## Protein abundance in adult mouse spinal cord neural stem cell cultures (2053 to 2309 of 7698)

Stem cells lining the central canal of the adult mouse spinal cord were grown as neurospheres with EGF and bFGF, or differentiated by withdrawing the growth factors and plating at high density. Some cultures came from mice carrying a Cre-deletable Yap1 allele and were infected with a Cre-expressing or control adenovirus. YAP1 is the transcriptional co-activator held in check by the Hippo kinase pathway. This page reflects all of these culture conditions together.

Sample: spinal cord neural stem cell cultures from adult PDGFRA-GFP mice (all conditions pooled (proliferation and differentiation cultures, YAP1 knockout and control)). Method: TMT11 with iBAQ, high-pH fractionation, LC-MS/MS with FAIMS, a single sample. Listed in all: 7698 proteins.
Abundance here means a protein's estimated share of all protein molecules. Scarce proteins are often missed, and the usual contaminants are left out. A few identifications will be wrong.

| gene name | name | amount (ppm) |
| --- | --- | --- |
| Rbm7 | RNA-binding protein 7 | 34 |
| Rpp40 | Ribonuclease P protein subunit p40 | 34 |
| Etfrf1 | Electron transfer flavoprotein regulatory factor 1 | 34 |
| Gnpda2 | Glucosamine-6-phosphate deaminase 2 | 34 |
| Polr2g | DNA-directed RNA polymerase II subunit RPB7 | 34 |
| Hoxa7 | Homeobox protein Hox-A7 | 34 |
| Phyhd1 | Phytanoyl-CoA dioxygenase domain-containing protein 1 | 34 |
| Pdcd6ip | Programmed cell death 6-interacting protein | 34 |
| Spag9 | C-Jun-amino-terminal kinase-interacting protein 4 | 34 |
| Rwdd4 | RWD domain-containing protein 4 | 34 |
| Rhbdd1 | Rhomboid-related protein 4 | 34 |
| U2af1l4 | Splicing factor U2AF 26 kDa subunit | 33 |
| Celf2 | CUGBP Elav-like family member 2 | 33 |
| Ddx23 | Probable ATP-dependent RNA helicase DDX23 | 33 |
| Sf3a1 | Splicing factor 3A subunit 1 | 33 |
| Aqp4 | Aquaporin-4 | 33 |
| Clint1 | Clathrin interactor 1 | 33 |
| Cds2 | Phosphatidate cytidylyltransferase 2 | 33 |
| Ctsl | Procathepsin L | 33 |
| Lamtor3 | Ragulator complex protein LAMTOR3 | 33 |
| Nudt2 | Bis(5'-nucleosyl)-tetraphosphatase [asymmetrical] | 33 |
| Fam98b | Protein FAM98B | 33 |
| Tubg1/Tubg2 | Tubulin gamma-1 chain | 33 |
| Rab3d | Ras-related protein Rab-3D | 33 |
| Cstf1 | Cleavage stimulation factor subunit 1 | 33 |
| Ccar2 | Cell cycle and apoptosis regulator protein 2 | 33 |
| Nop58 | Nucleolar protein 58 | 33 |
| Ccar1 | Cell division cycle and apoptosis regulator protein 1 | 33 |
| Prpsap1 | Phosphoribosyl pyrophosphate synthase-associated protein 1 | 33 |
| Lims1 | LIM and senescent cell antigen-like-containing domain protein 1 | 33 |
| Amph | Amphiphysin | 33 |
| Xpo5 | Exportin-5 | 33 |
| Pmpcb | Mitochondrial-processing peptidase subunit beta | 33 |
| Sqle | Squalene monooxygenase | 33 |
| Nxf1 | Nuclear RNA export factor 1 | 33 |
| Pold1 | DNA polymerase delta catalytic subunit | 33 |
| Rbm25 | RNA-binding protein 25 | 33 |
| Csk | Tyrosine-protein kinase CSK | 33 |
| Dbnl | Drebrin-like protein | 33 |
| Sec14l2 | SEC14-like protein 2 | 33 |
| Ddx18 | ATP-dependent RNA helicase DDX18 | 33 |
| Elmo2 | Engulfment and cell motility protein 2 | 33 |
| Eif2b2 | Translation initiation factor eIF2B subunit beta | 33 |
| Cggbp1 | CGG triplet repeat-binding protein 1 | 33 |
| Nme3 | Nucleoside diphosphate kinase 3 | 33 |
| Cdc123 | Translation initiation factor eIF2 assembly protein | 33 |
| Rbm4b | RNA-binding protein 4B | 33 |
| Slc39a6 | Zinc transporter ZIP6 | 32 |
| Srek1 | Splicing regulatory glutamine/lysine-rich protein 1 | 32 |
| Npl | N-acetylneuraminate lyase | 32 |
| Macroh2a1 | Core histone macro-H2A.1 | 32 |
| Ubp1 | Upstream-binding protein 1 | 32 |
| Mcmbp | Mini-chromosome maintenance complex-binding protein | 32 |
| Cstf3 | Cleavage stimulation factor subunit 3 | 32 |
| Ppt1 | Palmitoyl-protein thioesterase 1 | 32 |
| Ptpra | Receptor-type tyrosine-protein phosphatase alpha | 32 |
| Dph5 | Diphthine methyl ester synthase | 32 |
| Ntn1 | Netrin-1 | 32 |
| Anapc1 | Anaphase-promoting complex subunit 1 | 32 |
| Akr1e2 | 1,5-anhydro-D-fructose reductase | 32 |
| Stx7 | Syntaxin-7 | 32 |
| Elmo1 | Engulfment and cell motility protein 1 | 32 |
| Hnrnpc | Heterogeneous nuclear ribonucleoproteins C1/C2 | 32 |
| Slc39a7 | Zinc transporter SLC39A7 | 32 |
| Rps17 | Small ribosomal subunit protein eS17 | 32 |
| Sgpl1 | Sphingosine-1-phosphate lyase 1 | 32 |
| Q91V76 | Ester hydrolase C11orf54 homolog | 32 |
| Anxa7 | Annexin A7 | 32 |
| Slc16a1 | Monocarboxylate transporter 1 | 32 |
| Ccny | Cyclin-Y | 32 |
| Emc3 | ER membrane protein complex subunit 3 | 32 |
| Dnajc10 | DnaJ homolog subfamily C member 10 | 32 |
| Mrpl44 | Large ribosomal subunit protein mL44 | 32 |
| Usp9x | Ubiquitin carboxyl-terminal hydrolase 9X | 32 |
| Ppp6r3 | Serine/threonine-protein phosphatase 6 regulatory subunit 3 | 32 |
| Amt | Aminomethyltransferase, mitochondrial | 32 |
| Jam2 | Junctional adhesion molecule B | 32 |
| Ndufb10 | NADH dehydrogenase [ubiquinone] 1 beta subcomplex subunit 10 | 32 |
| Iars2 | Isoleucine--tRNA ligase, mitochondrial | 32 |
| Lcmt1 | Leucine carboxyl methyltransferase 1 | 31 |
| Ikbip | Inhibitor of nuclear factor kappa-B kinase-interacting protein | 31 |
| Eps15l1 | Epidermal growth factor receptor substrate 15-like 1 | 31 |
| Nsd1 | Histone-lysine N-methyltransferase, H3 lysine-36 specific | 31 |
| Nup37 | Nucleoporin Nup37 | 31 |
| Bag2 | BAG family molecular chaperone regulator 2 | 31 |
| Get4 | Golgi to ER traffic protein 4 homolog | 31 |
| Ranbp3 | Ran-binding protein 3 | 31 |
| Itm2b | Integral membrane protein 2B | 31 |
| Gigyf2 | GRB10-interacting GYF protein 2 | 31 |
| Chchd1 | Small ribosomal subunit protein mS37 | 31 |
| Slc12a9 | Solute carrier family 12 member 9 | 31 |
| Smndc1 | Survival of motor neuron-related-splicing factor 30 | 31 |
| Pigt | GPI-anchor transamidase component PIGT | 31 |
| Adam10 | Disintegrin and metalloproteinase domain-containing protein 10 | 31 |
| Utrn | Utrophin | 31 |
| Tbc1d15 | TBC1 domain family member 15 | 31 |
| Sf1 | Splicing factor 1 | 31 |
| Chchd4 | Mitochondrial intermembrane space import and assembly protein 40 | 31 |
| Letm1 | Mitochondrial proton/calcium exchanger protein | 31 |
| Gatad2b | Transcriptional repressor p66-beta | 31 |
| Cdkn2c | Cyclin-dependent kinase 4 inhibitor C | 31 |
| Med20 | Mediator of RNA polymerase II transcription subunit 20 | 31 |
| Mecr | Enoyl-[acyl-carrier-protein] reductase, mitochondrial | 31 |
| Rpa2 | Replication protein A 32 kDa subunit | 31 |
| Specc1 | Cytospin-B | 31 |
| Smarcb1 | SWI/SNF-related matrix-associated actin-dependent regulator of chromatin subfamily B member 1 | 31 |
| Afg3l2 | Mitochondrial inner membrane m-AAA protease component AFG3L2 | 31 |
| Dnaja3 | DnaJ homolog subfamily A member 3, mitochondrial | 31 |
| Hsd17b11 | Estradiol 17-beta-dehydrogenase 11 | 31 |
| Ube2g1 | Ubiquitin-conjugating enzyme E2 G1 | 31 |
| G3bp2 | Ras GTPase-activating protein-binding protein 2 | 31 |
| Lamtor5 | Ragulator complex protein LAMTOR5 | 31 |
| Ranbp2 | E3 SUMO-protein ligase RanBP2 | 31 |
| Prc1 | Protein regulator of cytokinesis 1 | 31 |
| Cnot1 | CCR4-NOT transcription complex subunit 1 | 31 |
| Rabgap1 | Rab GTPase-activating protein 1 | 31 |
| Lnpep | Leucyl-cystinyl aminopeptidase | 31 |
| Psme2 | Proteasome activator complex subunit 2 | 31 |
| Dnph1 | 5-hydroxymethyl-dUMP N-hydrolase | 31 |
| Lmf2 | Lipase maturation factor 2 | 31 |
| Rae1 | mRNA export factor | 31 |
| Naa20 | N-alpha-acetyltransferase 20 | 30 |
| Acp6 | Lysophosphatidic acid phosphatase type 6 | 30 |
| Aspscr1 | Tether containing UBX domain for GLUT4 | 30 |
| Glrx5 | Glutaredoxin-related protein 5, mitochondrial | 30 |
| Mccc2 | Methylcrotonoyl-CoA carboxylase beta chain, mitochondrial | 30 |
| Ssu72 | RNA polymerase II subunit A C-terminal domain phosphatase SSU72 | 30 |
| Ptk7 | Inactive tyrosine-protein kinase 7 | 30 |
| Tmem30a | Cell cycle control protein 50A | 30 |
| Smchd1 | Structural maintenance of chromosomes flexible hinge domain-containing protein 1 | 30 |
| Fkbp9 | Peptidyl-prolyl cis-trans isomerase FKBP9 | 30 |
| Tmod3 | Tropomodulin-3 | 30 |
| Ilf2 | Interleukin enhancer-binding factor 2 | 30 |
| Ncam2 | Neural cell adhesion molecule 2 | 30 |
| Cdc5l | Cell division cycle 5-like protein | 30 |
| Flii | Protein flightless-1 homolog | 30 |
| Vma21 | Vacuolar ATPase assembly integral membrane protein Vma21 | 30 |
| Ankfy1 | Rabankyrin-5 | 30 |
| Gtf2a1 | Transcription initiation factor IIA subunit 1 | 30 |
| Ppat | Amidophosphoribosyltransferase | 30 |
| Tmem50b | Transmembrane protein 50B | 30 |
| Clpx | ATP-dependent clpX-like chaperone, mitochondrial | 30 |
| Arf6 | ADP-ribosylation factor 6 | 30 |
| Cspg4 | Chondroitin sulfate proteoglycan 4 | 30 |
| Lactb2 | Endoribonuclease LACTB2 | 30 |
| Sec23ip | SEC23-interacting protein | 30 |
| Rrp1 | Ribosomal RNA processing protein 1 homolog A | 30 |
| Nup210 | Nuclear pore membrane glycoprotein 210 | 30 |
| Msh6 | DNA mismatch repair protein Msh6 | 30 |
| Nt5c3b | 7-methylguanosine phosphate-specific 5'-nucleotidase | 30 |
| Nr2f1 | COUP transcription factor 1 | 30 |
| Drg1 | Developmentally-regulated GTP-binding protein 1 | 30 |
| Mfap1b/Mfap1a | Microfibrillar-associated protein 1B | 30 |
| Cpd | Carboxypeptidase D | 30 |
| Tmem41b | Transmembrane protein 41B | 30 |
| Ppil3 | Peptidyl-prolyl cis-trans isomerase-like 3 | 30 |
| Auh | Methylglutaconyl-CoA hydratase, mitochondrial | 30 |
| Slc1a4 | Neutral amino acid transporter A | 30 |
| Nqo2 | Ribosyldihydronicotinamide dehydrogenase [quinone] | 30 |
| Ptcd3 | Small ribosomal subunit protein mS39 | 29 |
| Derl1 | Derlin-1 | 29 |
| Lztfl1 | Leucine zipper transcription factor-like protein 1 | 29 |
| Naglu | Alpha-N-acetylglucosaminidase | 29 |
| Dbn1 | Drebrin | 29 |
| Dock1 | Dedicator of cytokinesis protein 1 | 29 |
| Gss | Glutathione synthetase | 29 |
| Raver1 | Ribonucleoprotein PTB-binding 1 | 29 |
| Anapc7 | Anaphase-promoting complex subunit 7 | 29 |
| Grwd1 | Glutamate-rich WD repeat-containing protein 1 | 29 |
| Stag2 | Cohesin subunit SA-2 | 29 |
| Lclat1 | Lysocardiolipin acyltransferase 1 | 29 |
| Acap2 | Arf-GAP with coiled-coil, ANK repeat and PH domain-containing protein 2 | 29 |
| Sephs1 | Selenide, water dikinase 1 | 29 |
| Abcf3 | ATP-binding cassette sub-family F member 3 | 29 |
| Bcl2l13 | Bcl-2-like protein 13 | 29 |
| Cmss1 | Protein CMSS1 | 29 |
| Mrpl42 | Large ribosomal subunit protein mL42 | 29 |
| Ap1b1 | AP-1 complex subunit beta-1 | 29 |
| Gadd45gip1 | Large ribosomal subunit protein mL64 | 29 |
| Bysl | Bystin | 29 |
| Scaf8 | SR-related and CTD-associated factor 8 | 29 |
| Slc25a10 | Mitochondrial dicarboxylate carrier | 29 |
| Pip4k2b | Phosphatidylinositol 5-phosphate 4-kinase type-2 beta | 29 |
| Trappc6b | Trafficking protein particle complex subunit 6B | 29 |
| Dck | Deoxycytidine kinase | 29 |
| Chchd5 | Coiled-coil-helix-coiled-coil-helix domain-containing protein 5 | 29 |
| Pbk | Lymphokine-activated killer T-cell-originated protein kinase | 29 |
| Fam162a | Protein FAM162A | 29 |
| Ndufc2 | NADH dehydrogenase [ubiquinone] 1 subunit C2 | 29 |
| Kbtbd11 | Kelch repeat and BTB domain-containing protein 11 | 29 |
| Hexb | Beta-hexosaminidase subunit beta | 29 |
| Natd1 | Protein NATD1 | 29 |
| Htra2 | Serine protease HTRA2, mitochondrial | 29 |
| Ccdc93 | Coiled-coil domain-containing protein 93 | 29 |
| Tmem256 | Transmembrane protein 256 | 29 |
| Nsmce2 | E3 SUMO-protein ligase NSE2 | 28 |
| Ppt2 | Lysosomal thioesterase PPT2 | 28 |
| Tmlhe | Trimethyllysine dioxygenase, mitochondrial | 28 |
| Ufc1 | Ubiquitin-fold modifier-conjugating enzyme 1 | 28 |
| Snapin | SNARE-associated protein Snapin | 28 |
| Slc35f6 | Solute carrier family 35 member F6 | 28 |
| Rock2 | Rho-associated protein kinase 2 | 28 |
| Mrpl35 | Large ribosomal subunit protein bL35m | 28 |
| Cops8 | COP9 signalosome complex subunit 8 | 28 |
| Carnmt1 | Carnosine N-methyltransferase | 28 |
| Sap30 | Histone deacetylase complex subunit SAP30 | 28 |
| Rrp7a | Ribosomal RNA-processing protein 7 homolog A | 28 |
| Ppp1cc | Serine/threonine-protein phosphatase PP1-gamma catalytic subunit | 28 |
| Kpna1 | Importin subunit alpha-5 | 28 |
| Nrm | Nurim | 28 |
| Nit1 | Deaminated glutathione amidase | 28 |
| Otud6b | Deubiquitinase OTUD6B | 28 |
| Acbd3 | Golgi resident protein GCP60 | 28 |
| Elovl6 | Very long chain fatty acid elongase 6 | 28 |
| Rras | Ras-related protein R-Ras | 28 |
| Setd2 | Histone-lysine N-methyltransferase SETD2 | 28 |
| Usp10 | Ubiquitin carboxyl-terminal hydrolase 10 | 28 |
| Fmc1 | Protein FMC1 homolog | 28 |
| Ostf1 | Osteoclast-stimulating factor 1 | 28 |
| Tjp2 | Tight junction protein 2 | 28 |
| Wdr12 | Ribosome biogenesis protein WDR12 | 28 |
| Pitrm1 | Presequence protease, mitochondrial | 28 |
| Wdr18 | WD repeat-containing protein 18 | 28 |
| Acss1 | Acetyl-coenzyme A synthetase 2-like, mitochondrial | 28 |
| Aldh1l2 | Mitochondrial 10-formyltetrahydrofolate dehydrogenase | 28 |
| Igfbp3 | Insulin-like growth factor-binding protein 3 | 28 |
| Arl8b | ADP-ribosylation factor-like protein 8B | 28 |
| Pdk3 | [Pyruvate dehydrogenase (acetyl-transferring)] kinase isozyme 3, mitochondrial | 28 |
| Dhx30 | ATP-dependent RNA helicase DHX30 | 28 |
| Diablo | Diablo IAP-binding mitochondrial protein | 28 |
| Gnb4 | Guanine nucleotide-binding protein subunit beta-4 | 28 |
| Znrd2 | Protein ZNRD2 | 27 |
| Mmab | Corrinoid adenosyltransferase MMAB | 27 |
| Raly | RNA-binding protein Raly | 27 |
| Aip | AH receptor-interacting protein | 27 |
| Rbm10 | RNA-binding protein 10 | 27 |
| Dhcr24 | Delta(24)-sterol reductase | 27 |
| Hmgn5 | High mobility group nucleosome-binding domain-containing protein 5 | 27 |
| Dtd2 | D-aminoacyl-tRNA deacylase 2 | 27 |
| Arfgap1 | ADP-ribosylation factor GTPase-activating protein 1 | 27 |
| Gtpbp1 | GTP-binding protein 1 | 27 |
| Msi1 | RNA-binding protein Musashi homolog 1 | 27 |
| Bnip1 | Vesicle transport protein SEC20 | 27 |
| Baiap2 | BAR/IMD domain-containing adapter protein 2 | 27 |
| Nosip | Nitric oxide synthase-interacting protein | 27 |
| Elavl2 | ELAV-like protein 2 | 27 |
| Edc4 | Enhancer of mRNA-decapping protein 4 | 27 |
| Prpf6 | Pre-mRNA-processing factor 6 | 27 |
| Mrps27 | Small ribosomal subunit protein mS27 | 27 |
| Prkci | Protein kinase C iota type | 27 |
| Mrps6 | Small ribosomal subunit protein bS6m | 27 |
| Nlgn3 | Neuroligin-3 | 27 |
| Gnai1 | Guanine nucleotide-binding protein G(i) subunit alpha-1 | 27 |
| Tsc22d4 | TSC22 domain family protein 4 | 27 |
| Rprd1b | Regulation of nuclear pre-mRNA domain-containing protein 1B | 27 |
| Zfand6 | AN1-type zinc finger protein 6 | 27 |
| Bet1l | BET1-like protein | 27 |